# gmppab (Mannose-1-phosphate guanylyltransferase regulatory subunit alpha-B) in Danio rerio

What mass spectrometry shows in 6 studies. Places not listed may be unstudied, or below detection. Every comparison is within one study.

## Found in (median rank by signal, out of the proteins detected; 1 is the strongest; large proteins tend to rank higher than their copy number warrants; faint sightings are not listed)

PAC2 cells: #1500 of 6400 (1 study)
liver: #1400 of 5200 (1 study)
larval trunk: #3200 of 6800 (1 study)
sperm: #3000 of 4700 (1 study)
larva: #3500 of 6000 (1 study)
embryo: #5200 of 7700 (1 study)